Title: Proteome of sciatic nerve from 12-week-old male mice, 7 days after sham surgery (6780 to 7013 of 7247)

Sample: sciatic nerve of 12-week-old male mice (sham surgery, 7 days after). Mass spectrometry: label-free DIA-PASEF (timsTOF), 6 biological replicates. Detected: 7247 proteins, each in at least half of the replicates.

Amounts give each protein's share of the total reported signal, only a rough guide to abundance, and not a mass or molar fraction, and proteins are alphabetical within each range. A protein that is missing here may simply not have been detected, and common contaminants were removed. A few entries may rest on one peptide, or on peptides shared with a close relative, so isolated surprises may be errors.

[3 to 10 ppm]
gene	accession	description
Aatf	Q9JKX4	Protein AATF
Abhd15	Q5F2F2	Protein ABHD15
Abitram	Q80ZQ9	Protein Abitram
Adgrl3	Q80TS3	Adhesion G protein-coupled receptor L3
Ahdc1	Q6PAL7	Transcription factor Gibbin
Akap1	O08715	A-kinase anchor protein 1, mitochondrial
Alg3	Q8K2A8	Dol-P-Man:Man(5)GlcNAc(2)-PP-Dol alpha-1,3-mannosyltransferase
Amotl1	Q9D4H4	Angiomotin-like protein 1
Angptl1	Q640P2	Angiopoietin-related protein 1
Ankrd49	Q8VE42	Ankyrin repeat domain-containing protein 49
Ano8	Q6PB70	Anoctamin-8
Ap5b1	Q3TAP4	AP-5 complex subunit beta-1
Apba2	P98084	Amyloid-beta A4 precursor protein-binding family A member 2
Arsg	Q3TYD4	Arylsulfatase G
Asah2	Q9JHE3	Neutral ceramidase
Atxn1	P54254	Ataxin-1
B4galt5	Q9JMK0	Beta-1,4-galactosyltransferase 5
Bpifa2	P07743	BPI fold-containing family A member 2
Btbd1	P58544	BTB/POZ domain-containing protein 1
C1qtnf9	Q4ZJN1	Complement C1q and tumor necrosis factor-related protein 9
Ccdc12	Q8R344	Coiled-coil domain-containing protein 12
Cdk13	Q69ZA1	Cyclin-dependent kinase 13
Cdkn2aipnl	Q9D211	CDKN2AIP N-terminal-like protein
Cds1	P98191	Phosphatidate cytidylyltransferase 1
Cep112	Q5PR68	Centrosomal protein of 112 kDa
Cgrrf1	Q8BMJ7	Cell growth regulator with RING finger domain protein 1
Chd2	E9PZM4	Chromodomain-helicase-DNA-binding protein 2
Chn2	Q80XD1	Beta-chimaerin
Chuk	Q60680	Inhibitor of nuclear factor kappa-B kinase subunit alpha
Cib1	Q9Z0F4	Calcium and integrin-binding protein 1
Clec4a	Q9QZ15	C-type lectin domain family 4 member A
Clec7a	Q6QLQ4	C-type lectin domain family 7 member A
Clmp	Q8R373	CXADR-like membrane protein
Cnnm2	Q3TWN3	Metal transporter CNNM2
Cox16	Q9CR63	Cytochrome c oxidase assembly protein COX16 homolog, mitochondrial
Csgalnact2	Q8C1F4	Chondroitin sulfate N-acetylgalactosaminyltransferase 2
Ctdsp2	Q8BX07	Carboxy-terminal domain RNA polymerase II polypeptide A small phosphatase 2
Dcaf1	Q80TR8	DDB1- and CUL4-associated factor 1
Ddx28	Q9CWT6	Probable ATP-dependent RNA helicase DDX28
Dennd2a	Q8C4S8	DENN domain-containing protein 2A
Dennd6b/Sbf2	Q9D9V7	Protein DENND6B
Depdc5	P61460	GATOR1 complex protein DEPDC5
Dhx8	A2A4P0	ATP-dependent RNA helicase DHX8
Ecm2	Q5FW85	Extracellular matrix protein 2
Efcab14	Q8BGQ6	EF-hand calcium-binding domain-containing protein 14
Efcc1	Q9JJF6	EF-hand and coiled-coil domain-containing protein 1
Eri1	Q7TMF2	3'-5' exoribonuclease 1
Esf1	Q3V1V3	ESF1 homolog
Evi2a	P20934	Protein EVI2A
Fam210b	Q9D8B6	Protein FAM210B, mitochondrial
Flvcr1	B2RXV4	Choline/ethanolamine transporter FLVCR1
Foxp1	P58462	Forkhead box protein P1
Gdap2	Q9DBL2	Ganglioside-induced differentiation-associated protein 2
Gpr180	Q8BPS4	Integral membrane protein GPR180
Gtf2e2	Q9D902	General transcription factor IIE subunit 2
Gtpbp3	Q923K4	5-taurinomethyluridine-[tRNA] synthase subunit GTPB3, mitochondrial
H2ac21/H2ax	Q64522	Histone H2A type 2-B
Hace1	Q3U0D9	E3 ubiquitin-protein ligase HACE1
Hax1	O35387	HCLS1-associated protein X-1
Hbb-b2	P02089	Hemoglobin subunit beta-2
Hdac8	Q8VH37	Histone deacetylase 8
Herc2	Q4U2R1	E3 ubiquitin-protein ligase HERC2
Hps6	Q8BLY7	BLOC-2 complex member HPS6
Hspb11	Hspb11	
Igf1r	Q60751	Insulin-like growth factor 1 receptor
Igf2	P09535	Insulin-like growth factor 2
Igh-VJ558	P01758	Ig heavy chain V region 108A
Igsf10	Q3V1M1	Immunoglobulin superfamily member 10
Il1rn	P25085	Interleukin-1 receptor antagonist protein
Il36g	Q8R460	Interleukin-36 gamma
Imp4	Q8VHZ7	U3 small nucleolar ribonucleoprotein protein IMP4
Ints5	Q8CHT3	Integrator complex subunit 5
Itga11	P61622	Integrin alpha-11
Jun	P05627	Transcription factor Jun
Kcna6	Q61923	Potassium voltage-gated channel subfamily A member 6
Kctd6	Q8BNL5	BTB/POZ domain-containing protein KCTD6
Klf4	Q60793	Krueppel-like factor 4
Klhl9	Q6ZPT1	Kelch-like protein 9
Lad1	P57016	Ladinin-1
Lgals12	Q91VD1	Galectin-12
Lrrc14	Q8VC16	Leucine-rich repeat-containing protein 14
Lrrc41	Q8K1C9	Leucine-rich repeat-containing protein 41
Ltv1	Q6NSQ7	Protein LTV1 homolog
Ly6h	Q9WUC3	Lymphocyte antigen 6H
Lysmd1	Q9D0E3	LysM and putative peptidoglycan-binding domain-containing protein 1
Map3k3	Q61084	Mitogen-activated protein kinase kinase kinase 3
Mapkapk3	Q3UMW7	MAP kinase-activated protein kinase 3
Mars2	Q499X9	Methionine--tRNA ligase, mitochondrial
Mcm3ap	Q9WUU9	Germinal-center associated nuclear protein
Mcrs1	Q99L90	Microspherule protein 1
Med20	Q9R0X0	Mediator of RNA polymerase II transcription subunit 20
Mmp9	P41245	Matrix metalloproteinase-9
Mospd1	Q8VEL0	Motile sperm domain-containing protein 1
Mpg	Q04841	DNA-3-methyladenine glycosylase
Mrgbp	Q9DAT2	MRG/MORF4L-binding protein
Mrpl34	Q99N91	Large ribosomal subunit protein bL34m
Mrps12	O35680	Small ribosomal subunit protein uS12m
Mrps17	Q9CQE3	Small ribosomal subunit protein uS17m
Mst1	P26928	Hepatocyte growth factor-like protein
Mterf2	Q8BKY8	Transcription termination factor 2, mitochondrial
Nagpa	Q8BJ48	N-acetylglucosamine-1-phosphodiester alpha-N-acetylglucosaminidase
Ncoa2	Q61026	Nuclear receptor coactivator 2
Ndst1	Q3UHN9	Bifunctional heparan sulfate N-deacetylase/N-sulfotransferase 1
Nfat5	Q9WV30	Nuclear factor of activated T-cells 5
Nop14	Q8R3N1	Nucleolar protein 14
Nova1/Nova2	Q9JKN6	RNA-binding protein Nova-1
Npr1	P18293	Atrial natriuretic peptide receptor 1
Otub2	Q9CQX0	Ubiquitin thioesterase OTUB2
Paat	Q9D2Q3	ATPase PAAT
Pcdh19	Q80TF3	Protocadherin-19
Pcsk1	P63239	Neuroendocrine convertase 1
Pcsk2	P21661	Neuroendocrine convertase 2
Pex6	Q99LC9	Peroxisomal ATPase PEX6
Pik3cg	Q9JHG7	Phosphatidylinositol 4,5-bisphosphate 3-kinase catalytic subunit gamma isoform
Pla1a	Q8VI78	Phospholipase A1 member A
Plaur	P35456	Urokinase plasminogen activator surface receptor
Plekho1	Q9JIY0	Pleckstrin homology domain-containing family O member 1
Polr3c	Q9D483	DNA-directed RNA polymerase III subunit RPC3
Pou2f1	P25425	POU domain, class 2, transcription factor 1
Ppp4r3b	Q922R5	Serine/threonine-protein phosphatase 4 regulatory subunit 3B
Prim2	P33610	DNA primase large subunit
Prkrip1	Q9CWV6	PRKR-interacting protein 1
Ptprk/Ptprm	P35822	Receptor-type tyrosine-protein phosphatase kappa
Pwp2	Q8BU03	Periodic tryptophan protein 2 homolog
Ralgapa2	A3KGS3	Ral GTPase-activating protein subunit alpha-2
Rbl2	Q64700	Retinoblastoma-like protein 2
Rbm12b1/Rbm12b2	Q80YR9	RNA-binding protein 12B-A
Rc3h1	Q4VGL6	Roquin-1
Retnlg	Q8K426	Resistin-like gamma
Retsat	Q64FW2	All-trans-retinol 13,14-reductase
Rflnb	Q5SVD0	Refilin-B
Rgl1	Q60695	Ral guanine nucleotide dissociation stimulator-like 1
Ric8b	Q80XE1	Chaperone Ric-8B
Riox1	Q9JJF3	Ribosomal oxygenase 1
Ripor2	Q80U16	Rho family-interacting cell polarization regulator 2
Rit2	P70425	GTP-binding protein Rit2
Runx1	Q03347	Runt-related transcription factor 1
Scai	Q8C8N2	Protein SCAI
Sdk2	Q6V4S5	Protein sidekick-2
Sirt3	Q8R104	NAD-dependent protein deacetylase sirtuin-3
Slc1a3	P56564	Excitatory amino acid transporter 1
Slc25a33/Slc25a36	Q3TZX3	Solute carrier family 25 member 33
Slc2a6	Q3UDF0	Solute carrier family 2, facilitated glucose transporter member 6
Spsb2	O88838	SPRY domain-containing SOCS box protein 2
Sqle	P52019	Squalene monooxygenase
Stx11	Q9D3G5	Syntaxin-11
Taf6	Q62311	Transcription initiation factor TFIID subunit 6
Tas2r3	Q7TQA7	Taste receptor type 2 member 3
Tasor	Q69ZR9	Protein TASOR
Tdp1	Q8BJ37	Tyrosyl-DNA phosphodiesterase 1
Tek	Q02858	Angiopoietin-1 receptor
Tent5a	D3Z5S8	Terminal nucleotidyltransferase 5A
Tep1	P97499	Telomerase protein component 1
Tm7sf3	Q9CRG1	Transmembrane 7 superfamily member 3
Tmem176b	Q9R1Q6	Transmembrane protein 176B
Tmem87b	Q8BKU8	Transmembrane protein 87B
Tnfaip2	Q61333	Tumor necrosis factor alpha-induced protein 2
Tnip2	Q99JG7	TNFAIP3-interacting protein 2
Trim34a/Trim34b	Q99PP6	E3 ubiquitin-protein ligase TRIM34A
Trim67	Q505D9	Tripartite motif-containing protein 67
Tspan31	Q9CQ88	Tetraspanin-31
Tstd3	Q9D0B5	Thiosulfate sulfurtransferase/rhodanese-like domain-containing protein 3
Ttc26	Ttc26	
Ttpal	Q9D3D0	Alpha-tocopherol transfer protein-like
Tut4	B2RX14	Terminal uridylyltransferase 4
Uck2	Q99PM9	Uridine-cytidine kinase 2
Usp34	Q6ZQ93	Ubiquitin carboxyl-terminal hydrolase 34
Utp6	Q8VCY6	U3 small nucleolar RNA-associated protein 6 homolog
Virma	A2AIV2	Protein virilizer homolog
Wars2	Q9CYK1	Tryptophan--tRNA ligase, mitochondrial
Wdr59	Q8C0M0	GATOR2 complex protein WDR59
Wdr73	Q9CWR1	Integrator complex assembly factor WDR73
Wdr75	Q3U821	WD repeat-containing protein 75
Wnt2b	O70283	Protein Wnt-2b
Yod1	Q8CB27	Ubiquitin thioesterase OTU1
Zfand5	O88878	AN1-type zinc finger protein 5
Zhx3	Q8C0Q2	Zinc fingers and homeoboxes protein 3
Zmym3	Q9JLM4	Zinc finger MYM-type protein 3
Zmym4	A2A791	Zinc finger MYM-type protein 4
Znf346	Q9R0B7	Zinc finger protein 346
Znf592	Q8BHZ4	Zinc finger protein 592

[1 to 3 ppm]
gene	accession	name
Adcy7	P51829	Adenylate cyclase type 7
Aplf	Q9D842	Aprataxin and PNK-like factor
Bach1	P97302	Transcription regulator protein BACH1
Bnc2	Q8BMQ3	Zinc finger protein basonuclin-2
Cavin4	A2AMM0	Caveolae-associated protein 4
Cenpc	P49452	Centromere protein C
Clec16a	Q80U30	Protein CLEC16A
Dnajc30	P59041	DnaJ homolog subfamily C member 30, mitochondrial
Dolk	Q8R2Y3	Dolichol kinase
Fam107a	Q78TU8	Actin-associated protein FAM107A
Frs2	Q8C180	Fibroblast growth factor receptor substrate 2
Fundc1	Q9DB70	FUN14 domain-containing protein 1
Hrh1	P70174	Histamine H1 receptor
Ints8	Q80V86	Integrator complex subunit 8
Laptm4a	Q60961	Lysosomal-associated transmembrane protein 4A
Ly9	Q01965	T-lymphocyte surface antigen Ly-9
Maea	Q4VC33	E3 ubiquitin-protein transferase MAEA
Med16	Q6PGF3	Mediator of RNA polymerase II transcription subunit 16
Mmrn1	B2RPV6	Multimerin-1
Mrpl53	Q9D1H8	Large ribosomal subunit protein mL53
Mtrfr	Q80VP5	Mitochondrial translation release factor in rescue
Myzap	Q3UIJ9	Myocardial zonula adherens protein
N6amt1	N6amt1	
Nfatc2ip	O09130	NFATC2-interacting protein
Nfatc4	Q8K120	Nuclear factor of activated T-cells, cytoplasmic 4
Nol8	Q3UHX0	Nucleolar protein 8
Nsmce1	Q9D720	Non-structural maintenance of chromosomes element 1 homolog
Pak1ip1	Q9DCE5	p21-activated protein kinase-interacting protein 1
Pbld1/Pbld2	Q9DCG6	Phenazine biosynthesis-like domain-containing protein 1
Pex12	Q8VC48	Peroxisome assembly protein 12
Plat	P11214	Tissue-type plasminogen activator
Plxnc1	Q9QZC2	Plexin-C1
Polr2m	Q6P6I6	DNA-directed RNA polymerase II subunit GRINL1A
Pomt2	Q8BGQ4	Protein O-mannosyl-transferase 2
Prpf18	Q8BM39	Pre-mRNA-splicing factor 18
Prrc2b	Q7TPM1	Protein PRRC2B
Rspry1	Q8BVR6	RING finger and SPRY domain-containing protein 1
Ryr2	E9Q401	Ryanodine receptor 2
Scnm1	Q8K136	Sodium channel modifier 1
Sdc2	P43407	Syndecan-2
Sema4d	O09126	Semaphorin-4D
Sipa1l3	G3X9J0	Signal-induced proliferation-associated 1-like protein 3
Slc7a14	Q8BXR1	Solute carrier family 7 member 14
Sp3	O70494	Transcription factor Sp3
Stambpl1	Q76N33	AMSH-like protease
Stk17b	Q8BG48	Serine/threonine-protein kinase 17B
Tfdp1	Q08639	Transcription factor Dp-1
Tmem131	O70472	Transmembrane protein 131
Ube2j2	Q6P073	Ubiquitin-conjugating enzyme E2 J2
Wdtc1	Q80ZK9	WD and tetratricopeptide repeats protein 1
Wipf3	P0C7L0	WAS/WASL-interacting protein family member 3
Znf740	Q6NZQ6	Zinc finger protein 740
Znf787	Q8BIF9	Zinc finger protein 787